## SLITRK4 (SLIT and NTRK-like protein 4), Homo sapiens

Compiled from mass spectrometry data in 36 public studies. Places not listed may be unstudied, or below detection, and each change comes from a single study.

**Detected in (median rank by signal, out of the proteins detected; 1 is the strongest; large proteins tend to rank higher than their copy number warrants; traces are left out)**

* interventricular septum  #370 of 5400 (1 study)
* cerebrospinal fluid  #520 of 870 (13 studies, middle half 430 to 570)
* adrenal gland  #1900 of 6300 (1 study)
* ARPE-19 cells  #2300 of 8300 (1 study)
* prefrontal cortex  #4300 of 8500 (1 study)
* D283 Med cells  #4900 of 9600 (1 study)
* blastocyst  #3900 of 5800 (1 study)
* COR-L24 cells  #4700 of 8500 (1 study)
* LP-1 cells  #4700 of 8100 (1 study)
* foreskin fibroblasts  #5000 of 9000 (1 study)
* kidney tubular epithelial cells  #5100 of 9200 (1 study)
* cardiac endothelial cells  #5700 of 8400 (1 study)
* embryonic stem cells  #5900 of 9000 (1 study)
* embryoid bodies  #6000 of 9000 (1 study)

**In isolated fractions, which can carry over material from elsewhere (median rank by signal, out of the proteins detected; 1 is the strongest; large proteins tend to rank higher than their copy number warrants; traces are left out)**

* THP-1 cells, cell surface  #110 of 540 (1 study)
* SEM cells, cell surface  #360 of 2400 (1 study)

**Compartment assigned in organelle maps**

* plasma membrane  iNeurons

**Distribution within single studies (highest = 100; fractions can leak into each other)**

* SEM cells cell surface 100, REH cells cell surface 2

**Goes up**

* immortalized human KM155C25 skeletal muscle satellite cells; differentiation day 3 (72 h) vs proliferating myoblasts (day -1): 1.3x (n=3)
* immortalized human KM155C25 skeletal muscle satellite cells; differentiation day 4 (96 h) vs proliferating myoblasts (day -1): 1.5x (n=3)

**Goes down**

* H9 human embryonic stem cells differentiating into induced neurons by NGN2 induction; day 6 vs day 0 of neuronal differentiation: 1.7x (n=2)
* H9 human embryonic stem cells differentiating into induced neurons by NGN2 induction; day 8 vs day 0 of neuronal differentiation: 2.5x (n=2)
* H9 human embryonic stem cells differentiating into induced neurons by NGN2 induction; day 10 vs day 0 of neuronal differentiation: 3x (n=2)
* H9 human embryonic stem cells differentiating into induced neurons by NGN2 induction; day 12 vs day 0 of neuronal differentiation: 2.9x (n=2)
* conditioned medium of immortalized Duchenne muscular dystrophy human myotubes; SETDB1 knockdown vs control siRNA, both with TGFb1: 3.3x (n=3)
* primary human retinal endothelial cells; miR-143 mimic vs scrambled control miRNA: 2.8x (n=4)
* laser-microdissected grey matter of temporal cortex from human post-mortem brain; semantic dementia vs non-demented controls: 1.5x (n=22)
* PMA-differentiated human THP-1 macrophages; MVA infection (12 h) vs mock-infected (12 h): 2x (n=2)
* PMA-differentiated human THP-1 macrophages; MVA infection with cytosine arabinoside (12 h) vs mock-infected (12 h): 2.1x (n=2)

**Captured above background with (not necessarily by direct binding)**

* streptavidin pull-downs from sucrose-gradient fractions of human cells expressing MyrPalm-BirA*; biotin vs no biotin in MyrPalm-BirA* cells: quantified only in MyrPalm plus biotin (n=3)
* streptavidin pull-downs from sucrose-gradient fractions of human cells expressing MyrPalm-BirA* vs streptavidin pull-downs from sucrose-gradient fractions of human cells expressing BirA*; MyrPalm-BirA* with biotin vs non-targeted BirA*: quantified only in MyrPalm plus biotin (n=2)

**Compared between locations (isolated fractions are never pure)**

* Homo sapiens cerebrospinal fluid; extracellular vesicles vs input CSF: 2.4x higher (n=2, technical repeats)
* Homo sapiens; foreskin fibroblasts vs H9 embryonic stem cells: 1.6x higher (n=3)

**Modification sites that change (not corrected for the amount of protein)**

* S663 phosphorylation (Q8IW52): human cardiac myocytes (HCM) in culture; 10% serum (10 min) vs untreated: 2.4x lower (n=4)
* S741 phosphorylation (Q8IW52): human cardiac myocytes (HCM) in culture; 10% serum (10 min) vs untreated: 9.5x higher (n=4)
* S741 phosphorylation (Q8IW52): human pluripotent stem cells differentiating into cerebral organoids; 8 days vs 0 min of differentiation: 1.5x higher (n=4)
* S765 phosphorylation (Q8IW52): human cardiac myocytes (HCM) in culture; 10% serum (10 min) vs untreated: 2x lower (n=4)